== tmem161a (Transmembrane protein 161A) in Danio rerio [Q0V947] ==

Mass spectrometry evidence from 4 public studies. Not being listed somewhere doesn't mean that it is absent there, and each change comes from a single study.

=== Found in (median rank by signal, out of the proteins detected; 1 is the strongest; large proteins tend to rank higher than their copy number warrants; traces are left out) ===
- larval trunk [rank 2300 of 5700 (1 study)]
- PAC2 cells [rank 3200 of 6400 (1 study)]
- larva [rank 3700 of 6000 (1 study)]
- embryo [rank 4500 of 7700 (1 study)]